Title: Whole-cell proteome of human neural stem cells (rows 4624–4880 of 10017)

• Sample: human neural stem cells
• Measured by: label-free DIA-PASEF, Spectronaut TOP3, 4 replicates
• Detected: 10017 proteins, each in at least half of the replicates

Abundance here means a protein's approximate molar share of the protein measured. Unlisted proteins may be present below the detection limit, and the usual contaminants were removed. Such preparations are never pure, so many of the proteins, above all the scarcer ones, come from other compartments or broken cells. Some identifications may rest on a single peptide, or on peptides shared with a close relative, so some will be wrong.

CAPG [P40121]: 32 ppm; ZNF311 [Q5JNZ3]: 32 ppm; SFT2D2 [O95562]: 32 ppm; KCT2 [Q8NC54]: 32 ppm; DYNC2H1 [Q8NCM8]: 32 ppm; TAF6L [Q9Y6J9]: 32 ppm; MYL6B [P14649]: 32 ppm; OTUD6B [Q8N6M0]: 32 ppm; ZSCAN23 [Q3MJ62]: 32 ppm; SRSF10 [O75494]: 31 ppm; POLE2 [P56282]: 31 ppm; UBL7 [Q96S82]: 31 ppm; KGD4 [P82909]: 31 ppm; YRDC [Q86U90]: 31 ppm.
SLC37A3 [Q8NCC5]: 31 ppm; SMG9 [Q9H0W8]: 31 ppm; FBN3 [Q75N90]: 31 ppm; TMEM201 [Q5SNT2]: 31 ppm; MAP7D3 [Q8IWC1]: 31 ppm; MRGBP [Q9NV56]: 31 ppm; RPP25L [Q8N5L8]: 31 ppm; DMTF1 [Q9Y222]: 31 ppm; QRSL1 [Q9H0R6]: 31 ppm; ATP5PF [P18859]: 31 ppm; ABCC1 [P33527]: 31 ppm; CNOT6 [Q9ULM6]: 31 ppm; GNAO1 [P09471]: 31 ppm; SETX [Q7Z333]: 31 ppm.
CCDC137 [Q6PK04]: 31 ppm; TMEM41A [Q96HV5]: 31 ppm; PARL [Q9H300]: 31 ppm; STX4 [Q12846]: 31 ppm; BCL7B [Q9BQE9]: 31 ppm; PMS2 [P54278]: 31 ppm; METTL2B [Q6P1Q9]: 31 ppm; ACSS3 [Q9H6R3]: 31 ppm; ZBTB25 [P24278]: 31 ppm; KANSL3 [Q9P2N6]: 31 ppm; GLT8D1 [Q68CQ7]: 31 ppm; FAM118B [Q9BPY3]: 31 ppm; SYS1 [Q8N2H4]: 31 ppm; ITFG1 [Q8TB96]: 31 ppm.
SREBF2 [Q12772]: 31 ppm; SMIM7 [Q9BQ49]: 31 ppm; EPHA7 [Q15375]: 31 ppm; ZEB2 [O60315]: 31 ppm; INTS14 [Q96SY0]: 31 ppm; FOXP1 [Q9H334]: 31 ppm; MID1 [O15344]: 31 ppm; SLC35B4 [Q969S0]: 31 ppm; CNOT2 [Q9NZN8]: 31 ppm; NCDN [Q9UBB6]: 31 ppm; ZNF436 [Q9C0F3]: 31 ppm; EAPP [Q56P03]: 31 ppm; SMG8 [Q8ND04]: 31 ppm; STON2 [Q8WXE9]: 31 ppm.
SORBS3 [O60504]: 31 ppm; FRS2 [Q8WU20]: 31 ppm; DNMT3A [Q9Y6K1]: 31 ppm; IDUA [P35475]: 31 ppm; CD99L2 [Q8TCZ2]: 31 ppm; RPE [Q96AT9]: 31 ppm; KIAA1549 [Q9HCM3]: 31 ppm; F8A1 [P23610]: 31 ppm; HEXIM1 [O94992]: 31 ppm; EMC10 [Q5UCC4]: 31 ppm; EPDR1 [Q9UM22]: 31 ppm; AK6 [Q9Y3D8]: 31 ppm; BID [P55957]: 31 ppm; NIPBL [Q6KC79]: 31 ppm.
SLC12A4 [Q9UP95]: 31 ppm; PHKG2 [P15735]: 31 ppm; FDX2 [Q6P4F2]: 31 ppm; BIRC6 [Q9NR09]: 31 ppm; BAG3 [O95817]: 31 ppm; KCTD15 [Q96SI1]: 31 ppm; ARHGAP12 [Q8IWW6]: 31 ppm; INTS4 [Q96HW7]: 31 ppm; DPH5 [Q9H2P9]: 31 ppm; TOM1L1 [O75674]: 31 ppm; OBI1 [Q5W0B1]: 31 ppm; APBB1 [O00213]: 31 ppm; AK4 [P27144]: 31 ppm; SMARCD3 [Q6STE5]: 31 ppm.
ATL3 [Q6DD88]: 31 ppm; MAL2 [Q969L2]: 31 ppm; THAP11 [Q96EK4]: 31 ppm; NCAPH2 [Q6IBW4]: 31 ppm; STX16 [O14662]: 31 ppm; SC5D [O75845]: 31 ppm; RSRC1 [Q96IZ7]: 31 ppm; ZNF501 [Q96CX3]: 31 ppm; P3H2 [Q8IVL5]: 31 ppm; ZBTB21 [Q9ULJ3]: 31 ppm; TTC33 [Q6PID6]: 31 ppm; AHDC1 [Q5TGY3]: 31 ppm; MYOF [Q9NZM1]: 31 ppm; EIF1AD [Q8N9N8]: 30 ppm.
ZC3H7A [Q8IWR0]: 30 ppm; AJUBA [Q96IF1]: 30 ppm; MRPS12 [O15235]: 30 ppm; RINT1 [Q6NUQ1]: 30 ppm; CRIPT [Q9P021]: 30 ppm; MAP1LC3A [Q9H492]: 30 ppm; WDR91 [A4D1P6]: 30 ppm; ACY1 [Q03154]: 30 ppm; LGALS3BP [Q08380]: 30 ppm; ACAP2 [Q15057]: 30 ppm; CDCA7L [Q96GN5]: 30 ppm; PDZD8 [Q8NEN9]: 30 ppm; SENP1 [Q9P0U3]: 30 ppm; DENND2B [P78524]: 30 ppm.
TMSB4X [P62328]: 30 ppm; ANKRD28 [O15084]: 30 ppm; C19orf53 [Q9UNZ5]: 30 ppm; ZKSCAN1 [P17029]: 30 ppm; FILIP1 [Q7Z7B0]: 30 ppm; EP300 [Q09472]: 30 ppm; MRPL57 [Q9BQC6]: 30 ppm; DSN1 [Q9H410]: 30 ppm; IFT122 [Q9HBG6]: 30 ppm; ARID1B [Q8NFD5]: 30 ppm; CNTNAP3 [Q9BZ76]: 30 ppm; CWF19L2 [Q2TBE0]: 30 ppm; TAF2 [Q6P1X5]: 30 ppm; PROM1 [O43490]: 30 ppm.
MAIP1 [Q8WWC4]: 30 ppm; TAF12 [Q16514]: 30 ppm; STXBP2 [Q15833]: 30 ppm; SELENOT [P62341]: 30 ppm; IDH3B [O43837]: 30 ppm; ATG13 [O75143]: 30 ppm; CENPW [Q5EE01]: 30 ppm, found in 3 of 4; NMNAT1 [Q9HAN9]: 30 ppm; SIRT3 [Q9NTG7]: 30 ppm; PUS3 [Q9BZE2]: 30 ppm; HIKESHI [Q53FT3]: 30 ppm; DOHH [Q9BU89]: 30 ppm; ZFP36L1 [Q07352]: 30 ppm; ACSF2 [Q96CM8]: 30 ppm.
VAMP7 [P51809]: 30 ppm; FAM120A [Q9NZB2]: 30 ppm; PDK1 [Q15118]: 30 ppm; NR2F1 [P10589]: 30 ppm; SORBS1 [Q9BX66]: 30 ppm; VPS72 [Q15906]: 30 ppm; SPAG5 [Q96R06]: 30 ppm; ZMYND8 [Q9ULU4]: 30 ppm; ROMO1 [P60602]: 30 ppm; ME1 [P48163]: 30 ppm; PLEKHA7 [Q6IQ23]: 30 ppm; POLR3B [Q9NW08]: 30 ppm; POLR3D [P05423]: 30 ppm; GALNS [P34059]: 30 ppm.
NCOR1 [O75376]: 30 ppm; SGTB [Q96EQ0]: 30 ppm; TRIM39 [Q9HCM9]: 30 ppm; GIT2 [Q14161]: 30 ppm; BCL9L [Q86UU0]: 30 ppm; TIMM22 [Q9Y584]: 30 ppm; ATG9A [Q7Z3C6]: 30 ppm; MED6 [O75586]: 30 ppm; EXD2 [Q9NVH0]: 30 ppm; TMEM68 [Q96MH6]: 30 ppm; FTL [P02792]: 30 ppm; MCL1 [Q07820]: 30 ppm; URM1 [Q9BTM9]: 30 ppm; DBI [P07108]: 30 ppm.
GOLPH3L [Q9H4A5]: 30 ppm; TTC27 [Q6P3X3]: 30 ppm; INTS13 [Q9NVM9]: 30 ppm; CLCN7 [P51798]: 30 ppm; MICOS13 [Q5XKP0]: 30 ppm; BABAM2 [Q9NXR7]: 30 ppm; L1CAM [P32004]: 30 ppm; SRFBP1 [Q8NEF9]: 30 ppm; VRK3 [Q8IV63]: 30 ppm; PLA2G15 [Q8NCC3]: 30 ppm; PPP3CB [P16298]: 30 ppm; ZDHHC17 [Q8IUH5]: 30 ppm; ALG1 [Q9BT22]: 30 ppm; MRPL55 [Q7Z7F7]: 30 ppm.
DPY19L4 [Q7Z388]: 30 ppm; NOS2 [P35228]: 29 ppm; ARHGAP27 [Q6ZUM4]: 29 ppm, found in 3 of 4; COL5A2 [P05997]: 29 ppm; SPDL1 [Q96EA4]: 29 ppm; DHX35 [Q9H5Z1]: 29 ppm; RILPL1 [Q5EBL4]: 29 ppm; ATRN [O75882]: 29 ppm; MTHFSD [Q2M296]: 29 ppm; BBS1 [Q8NFJ9]: 29 ppm; CDC42EP1 [Q00587]: 29 ppm; GATD1 [Q8NB37]: 29 ppm; CRAMP1 [Q96RY5]: 29 ppm; NKAP [Q8N5F7]: 29 ppm.
BLOC1S1 [P78537]: 29 ppm; FASTKD1 [Q53R41]: 29 ppm; P3H4 [Q92791]: 29 ppm; METTL9 [Q9H1A3]: 29 ppm; TAF5L [O75529]: 29 ppm; UBE2D1 [P51668]: 29 ppm; FHL3 [Q13643]: 29 ppm; HABP4 [Q5JVS0]: 29 ppm; POT1 [Q9NUX5]: 29 ppm; NQO1 [P15559]: 29 ppm; Uncharacterized protein FLJ45252 (Q6ZSR9): 29 ppm; MLF2 [Q15773]: 29 ppm; BPTF [Q12830]: 29 ppm; SYNGR3 [O43761]: 29 ppm.
POLR2D [O15514]: 29 ppm; FTSJ1 [Q9UET6]: 29 ppm; SETDB1 [Q15047]: 29 ppm; MCM3AP [O60318]: 29 ppm; TMEM41B [Q5BJD5]: 29 ppm; PPP6R1 [Q9UPN7]: 29 ppm; MYD88 [Q99836]: 29 ppm; DIPK2A [Q8NDZ4]: 29 ppm; FOXK2 [Q01167]: 29 ppm; COMMD8 [Q9NX08]: 29 ppm; MGA [Q8IWI9]: 29 ppm; MBD4 [O95243]: 29 ppm; CUEDC1 [Q9NWM3]: 29 ppm; FHL2 [Q14192]: 29 ppm.
MAP4K5 [Q9Y4K4]: 29 ppm; SNIP1 [Q8TAD8]: 29 ppm; SLC44A4 [Q53GD3]: 29 ppm; IFT57 [Q9NWB7]: 29 ppm; PPP1R12C [Q9BZL4]: 29 ppm; TIPIN [Q9BVW5]: 29 ppm; ZFC3H1 [O60293]: 29 ppm; MGRN1 [O60291]: 29 ppm; C17orf113 [A0A1B0GUU1]: 29 ppm, found in 3 of 4; TECPR2 [O15040]: 29 ppm; FAT4 [Q6V0I7]: 29 ppm; CDK5RAP1 [Q96SZ6]: 29 ppm; EFR3B [Q9Y2G0]: 29 ppm; ACADSB [P45954]: 29 ppm.
GMDS [O60547]: 29 ppm; COMMD7 [Q86VX2]: 29 ppm; SRGAP3 [O43295]: 29 ppm; ARHGEF12 [Q9NZN5]: 29 ppm; KCTD5 [Q9NXV2]: 29 ppm; AMFR [Q9UKV5]: 29 ppm; GTF2E2 [P29084]: 29 ppm; MAPK12 [P53778]: 29 ppm; NOP16 [Q9Y3C1]: 29 ppm; TRAPPC12 [Q8WVT3]: 29 ppm; ITM2B [Q9Y287]: 29 ppm; SPINT2 [O43291]: 29 ppm; TMEM164 [Q5U3C3]: 29 ppm; LYRM4 [Q9HD34]: 29 ppm.
GNL3L [Q9NVN8]: 29 ppm; HERC4 [Q5GLZ8]: 29 ppm; DSCC1 [Q9BVC3]: 29 ppm; CKAP2L [Q8IYA6]: 29 ppm; AATF [Q9NY61]: 29 ppm.